## SCO5101 (SPOR domain-containing protein), Streptomyces coelicolor

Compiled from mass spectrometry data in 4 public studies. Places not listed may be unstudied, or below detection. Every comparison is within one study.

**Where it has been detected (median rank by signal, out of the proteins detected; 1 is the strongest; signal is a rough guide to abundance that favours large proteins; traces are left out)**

cultured cells [no. 730 of 1800 (3 studies, 320 to 980)]

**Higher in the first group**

strain 2H1A vs wild type [Streptomyces coelicolor colonies grown on SFM agar]: 2.6× (n=3)
strain 2H1I vs wild type [Streptomyces coelicolor colonies grown on SFM agar]: 7.2× (n=3)
strain 8H1B vs wild type [Streptomyces coelicolor colonies grown on SFM agar]: 5.4× (n=3)
strain 9H1A vs wild type [Streptomyces coelicolor colonies grown on SFM agar]: 7.3× (n=3)
strain 9H1B vs wild type [Streptomyces coelicolor colonies grown on SFM agar]: 6.5× (n=3)